# Aldehyde dehydrogenase probe capture in human MDA-MB-468 breast cancer cells within a breast cancer line panel

MDA-MB-468 triple-negative breast cancer cells were treated with the retinal-mimicking activity-based probe STA-181 or with DMSO, as part of a panel comparing several breast cancer cell lines. Labeled proteins were clicked to biotin, enriched on avidin and quantified by label-free mass spectrometry.

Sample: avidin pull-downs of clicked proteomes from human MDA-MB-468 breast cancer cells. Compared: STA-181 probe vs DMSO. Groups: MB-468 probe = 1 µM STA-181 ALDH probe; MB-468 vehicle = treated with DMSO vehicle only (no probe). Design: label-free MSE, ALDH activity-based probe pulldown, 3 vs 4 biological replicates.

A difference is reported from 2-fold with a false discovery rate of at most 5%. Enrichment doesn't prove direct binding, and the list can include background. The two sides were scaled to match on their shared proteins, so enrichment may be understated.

Of 40 proteins compared, 2 were enriched.

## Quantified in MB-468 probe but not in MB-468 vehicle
- ALDH1A3 — 3/3 replicates
- REEP5 — 3/3 replicates

The retinaldehyde dehydrogenase ALDH1A3, which converts retinal to retinoic acid, was detected only in probe-treated samples. The ER membrane protein REEP5 was likewise detected only with the probe.